Oryza sativa Os08g0544900 Hydroxymethylglutaryl-CoA synthase

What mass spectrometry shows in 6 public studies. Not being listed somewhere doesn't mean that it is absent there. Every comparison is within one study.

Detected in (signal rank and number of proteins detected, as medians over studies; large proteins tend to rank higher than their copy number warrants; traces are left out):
* leaf — no. 3200 of 7700 (4 studies, 2100 to 4500)
* shoot — no. 2500 of 4300 (1 study)
* shoot (Oryza sativa with Rhizoctonia solani) — no. 2700 of 4300 (1 study)
* seedling — no. 2900 of 4200 (1 study)